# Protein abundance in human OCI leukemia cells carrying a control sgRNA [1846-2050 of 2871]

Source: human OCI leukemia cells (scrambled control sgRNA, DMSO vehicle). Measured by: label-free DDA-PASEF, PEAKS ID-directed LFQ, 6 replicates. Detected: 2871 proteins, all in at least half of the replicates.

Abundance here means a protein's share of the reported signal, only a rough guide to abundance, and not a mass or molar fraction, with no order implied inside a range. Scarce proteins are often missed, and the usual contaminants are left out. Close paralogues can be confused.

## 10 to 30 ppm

| symbol | name |
| --- | --- |
| ACBD3 | Golgi resident protein GCP60 |
| ACBD6 | Acyl-CoA-binding domain-containing protein 6 |
| ACTN2 | Alpha-actinin-2 |
| ADAM17 | Disintegrin and metalloproteinase domain-containing protein 17 |
| AGPAT5 | 1-acyl-sn-glycerol-3-phosphate acyltransferase epsilon |
| ALDH4A1 | Delta-1-pyrroline-5-carboxylate dehydrogenase, mitochondrial |
| ANAPC7 | Anaphase-promoting complex subunit 7 |
| ANXA7 | Annexin A7 |
| AP2A1 | AP-2 complex subunit alpha-1 |
| AP2B1 | AP-2 complex subunit beta |
| APEH | Acylamino-acid-releasing enzyme |
| ARHGAP15 | Rho GTPase-activating protein 15 |
| ARID1A | AT-rich interactive domain-containing protein 1A |
| ASMTL | Probable bifunctional dTTP/UTP pyrophosphatase/methyltransferase protein |
| ATL2 | Atlastin-2 |
| ATL3 | Atlastin-3 |
| ATP1A3 | Sodium/potassium-transporting ATPase subunit alpha-3 |
| ATP6V1E2 | V-type proton ATPase subunit E 2 |
| ATXN10 | Ataxin-10 |
| BCL7C | B-cell CLL/lymphoma 7 protein family member C |
| BLM | RecQ-like DNA helicase BLM |
| BYSL | Bystin |
| CCT6B | T-complex protein 1 subunit zeta-2 |
| CDC34 | Ubiquitin-conjugating enzyme E2 R1 |
| CDC73 | Parafibromin |
| CDK5 | Cyclin-dependent kinase 5 |
| CEBPG | CCAAT/enhancer-binding protein gamma |
| CGAS | Cyclic GMP-AMP synthase |
| CHD1L | Chromodomain-helicase-DNA-binding protein 1-like |
| CHD5 | Chromodomain-helicase-DNA-binding protein 5 |
| CHMP1A | Charged multivesicular body protein 1a |
| CHMP4A | Charged multivesicular body protein 4a |
| CHRAC1 | Chromatin accessibility complex protein 1 |
| CIAO1 | Probable cytosolic iron-sulfur protein assembly protein CIAO1 |
| CIAPIN1 | Anamorsin |
| COA3 | Cytochrome c oxidase assembly factor 3 homolog, mitochondrial |
| COPS7A | COP9 signalosome complex subunit 7a |
| CREG1 | Protein CREG1 |
| CRYBG1 | Beta/gamma crystallin domain-containing protein 1 |
| CRYZ | Quinone oxidoreductase |
| CSTF3 | Cleavage stimulation factor subunit 3 |
| CTBP1 | C-terminal-binding protein 1 |
| CTCF | Transcriptional repressor CTCF |
| CUL2 | Cullin-2 |
| CUL4B | Cullin-4B |
| DCAF13 | DDB1- and CUL4-associated factor 13 |
| DDX10 | Probable ATP-dependent RNA helicase DDX10 |
| DDX27 | Probable ATP-dependent RNA helicase DDX27 |
| DDX31 | ATP-dependent DNA helicase DDX31 |
| DIAPH3 | Protein diaphanous homolog 3 |
| DNAJC11 | DnaJ homolog subfamily C member 11 |
| DNAJC21 | DnaJ homolog subfamily C member 21 |
| DOK3 | Docking protein 3 |
| DOP1B | Protein DOP1B |
| EDC4 | Enhancer of mRNA-decapping protein 4 |
| ERAL1 | GTPase Era, mitochondrial |
| EZH2 | Histone-lysine N-methyltransferase EZH2 |
| F11R | Junctional adhesion molecule A |
| FAM114A2 | Protein FAM114A2 |
| FN3KRP | Ketosamine-3-kinase |
| GALE | UDP-glucose 4-epimerase |
| GBE1 | 1,4-alpha-glucan-branching enzyme |
| GDI1 | Rab GDP dissociation inhibitor alpha |
| GET3 | ATPase GET3 |
| GINS3 | DNA replication complex GINS protein PSF3 |
| GMPR2 | GMP reductase 2 |
| GOLGA3 | Golgin subfamily A member 3 |
| GOLGA8O | Golgin subfamily A member 8O |
| GOLGB1 | Golgin subfamily B member 1 |
| GPALPP1 | GPALPP motifs-containing protein 1 |
| GPX1 | Glutathione peroxidase 1 |
| GTSF1 | Gametocyte-specific factor 1 |
| GUF1 | Translation factor GUF1, mitochondrial |
| H3-4 | Histone H3.1t |
| HEBP1 | Heme-binding protein 1 |
| HIRIP3 | HIRA-interacting protein 3 |
| HNRNPH2 | Heterogeneous nuclear ribonucleoprotein H2 |
| HPCA | Neuron-specific calcium-binding protein hippocalcin |
| HPF1 | Histone PARylation factor 1 |
| IFT27 | Intraflagellar transport protein 27 homolog |
| IMP4 | U3 small nucleolar ribonucleoprotein protein IMP4 |
| INTS14 | Integrator complex subunit 14 |
| IRF2BP1 | Interferon regulatory factor 2-binding protein 1 |
| ITGA5 | Integrin alpha-5 |
| KIF21B | Kinesin-like protein KIF21B |
| KNSTRN | Small kinetochore-associated protein |
| LACTB | Serine beta-lactamase-like protein LACTB, mitochondrial |
| LCMT1 | Leucine carboxyl methyltransferase 1 |
| LIMD2 | LIM domain-containing protein 2 |
| LMO7 | LIM domain only protein 7 |
| LSG1 | Large subunit GTPase 1 homolog |
| LZIC | Protein LZIC |
| MAK16 | Protein MAK16 homolog |
| MAN2B1 | Lysosomal alpha-mannosidase |
| MAP3K7 | Mitogen-activated protein kinase kinase kinase 7 |
| MCCC2 | Methylcrotonoyl-CoA carboxylase beta chain, mitochondrial |
| MDC1 | Mediator of DNA damage checkpoint protein 1 |
| METTL1 | tRNA (guanine-N(7)-)-methyltransferase |
| MKRN2 | E3 ubiquitin-protein ligase makorin-2 |
| MORC3 | MORC family CW-type zinc finger protein 3 |
| MRPL15 | Large ribosomal subunit protein uL15m |
| MRPL19 | Large ribosomal subunit protein bL19m |
| MRPL4 | Large ribosomal subunit protein uL4m |
| MRPL47 | Large ribosomal subunit protein uL29m |
| MRPS10 | Small ribosomal subunit protein uS10m |
| MRPS18A | Large ribosomal subunit protein mL66 |
| MRRF | Ribosome-recycling factor, mitochondrial |
| MYCBP | c-Myc-binding protein |
| NADK2 | NAD kinase 2, mitochondrial |
| NAPRT | Nicotinate phosphoribosyltransferase |
| NCBP1 | Nuclear cap-binding protein subunit 1 |
| NDRG1 | Protein NDRG1 |
| NDUFS7 | NADH dehydrogenase [ubiquinone] iron-sulfur protein 7, mitochondrial |
| NEK7 | Serine/threonine-protein kinase Nek7 |
| NENF | Neudesin |
| NFKB1 | Nuclear factor NF-kappa-B p105 subunit |
| NIBAN2 | Protein Niban 2 |
| NIPSNAP2 | Protein NipSnap homolog 2 |
| NOSIP | Nitric oxide synthase-interacting protein |
| NPC1 | NPC intracellular cholesterol transporter 1 |
| NPEPPSL1 | Puromycin-sensitive aminopeptidase-like protein |
| NRF1 | Nuclear respiratory factor 1 |
| NUDT4 | Diphosphoinositol polyphosphate phosphohydrolase 2 |
| NUP50 | Nuclear pore complex protein Nup50 |
| PCF11 | Pre-mRNA cleavage complex 2 protein Pcf11 |
| PDRG1 | p53 and DNA damage-regulated protein 1 |
| PDS5B | Sister chromatid cohesion protein PDS5 homolog B |
| PDXDC1 | Pyridoxal-dependent decarboxylase domain-containing protein 1 |
| PHF3 | PHD finger protein 3 |
| PLEKHA2 | Pleckstrin homology domain-containing family A member 2 |
| PLEKHO2 | Pleckstrin homology domain-containing family O member 2 |
| PLRG1 | Pleiotropic regulator 1 |
| PMM2 | Phosphomannomutase 2 |
| POLA1 | DNA polymerase alpha catalytic subunit |
| POLR3B | DNA-directed RNA polymerase III subunit RPC2 |
| PPAN | Suppressor of SWI4 1 homolog |
| PPAT | Amidophosphoribosyltransferase |
| PPHLN1 | Periphilin-1 |
| PRCC | Proline-rich protein PRCC |
| PRCP | Lysosomal Pro-X carboxypeptidase |
| PRKACA | cAMP-dependent protein kinase catalytic subunit alpha |
| PRKAR1A | cAMP-dependent protein kinase type I-alpha regulatory subunit |
| PRKCD | Protein kinase C delta type |
| PWP2 | Periodic tryptophan protein 2 homolog |
| RAB2A | Ras-related protein Rab-2A |
| RACGAP1 | Rac GTPase-activating protein 1 |
| RAD23A | UV excision repair protein RAD23 homolog A |
| RBM22 | Pre-mRNA-splicing factor RBM22 |
| RBM4B | RNA-binding protein 4B |
| RCC1 | Regulator of chromosome condensation |
| RDX | Radixin |
| REXO4 | RNA exonuclease 4 |
| RNF114 | E3 ubiquitin-protein ligase RNF114 |
| RNF2 | E3 ubiquitin-protein ligase RING2 |
| RPL3L | Ribosomal protein uL3-like |
| RPRD2 | Regulation of nuclear pre-mRNA domain-containing protein 2 |
| RUNX1 | Runt-related transcription factor 1 |
| RXRA | Retinoic acid receptor RXR-alpha |
| RXRB | Retinoic acid receptor RXR-beta |
| SAMM50 | Sorting and assembly machinery component 50 homolog |
| SCAF1 | Splicing factor, arginine/serine-rich 19 |
| SEPHS1 | Selenide, water dikinase 1 |
| SEPTIN9 | Septin-9 |
| SETD3 | Actin-histidine N-methyltransferase |
| SHCBP1 | SHC SH2 domain-binding protein 1 |
| SKA1 | SKA complex subunit 1 |
| SLC25A12 | Electrogenic aspartate/glutamate antiporter SLC25A12, mitochondrial |
| SLC4A1AP | Kanadaptin |
| SMU1 | WD40 repeat-containing protein SMU1 |
| SPC25 | Kinetochore protein Spc25 |
| SRGAP2 | SLIT-ROBO Rho GTPase-activating protein 2 |
| SRP54 | Signal recognition particle subunit SRP54 |
| SRPRA | Signal recognition particle receptor subunit alpha |
| SRSF4 | Serine/arginine-rich splicing factor 4 |
| STK3 | Serine/threonine-protein kinase 3 |
| SUCLG2 | Succinate--CoA ligase [GDP-forming] subunit beta, mitochondrial |
| SYF2 | Pre-mRNA-splicing factor SYF2 |
| TAB1 | TGF-beta-activated kinase 1 and MAP3K7-binding protein 1 |
| TACC1 | Transforming acidic coiled-coil-containing protein 1 |
| TBCE | Tubulin-specific chaperone E |
| TERF2IP | Telomeric repeat-binding factor 2-interacting protein 1 |
| TGOLN2 | Trans-Golgi network integral membrane protein 2 |
| THUMPD1 | THUMP domain-containing protein 1 |
| TIAL1 | Nucleolysin TIAR |
| TIMM50 | Mitochondrial import inner membrane translocase subunit TIM50 |
| TK1 | Thymidine kinase, cytosolic |
| TMEM43 | Transmembrane protein 43 |
| TNPO3 | Transportin-3 |
| TRIM21 | E3 ubiquitin-protein ligase TRIM21 |
| TRNT1 | CCA tRNA nucleotidyltransferase 1, mitochondrial |
| TXNL4A | Thioredoxin-like protein 4A |
| TXNRD2 | Thioredoxin reductase 2, mitochondrial |
| TYMS | Thymidylate synthase |
| UBAP2 | Ubiquitin-associated protein 2 |
| UBE2C | Ubiquitin-conjugating enzyme E2 C |
| VEZF1 | Vascular endothelial zinc finger 1 |
| VPS29 | Vacuolar protein sorting-associated protein 29 |
| WDFY1 | WD repeat and FYVE domain-containing protein 1 |
| WDR3 | WD repeat-containing protein 3 |
| WDR33 | pre-mRNA 3' end processing protein WDR33 |
| WDR36 | WD repeat-containing protein 36 |
| WDR46 | WD repeat-containing protein 46 |
| WDR5 | WD repeat-containing protein 5 |
| ZMPSTE24 | CAAX prenyl protease 1 homolog |
| ZMYM3 | Zinc finger MYM-type protein 3 |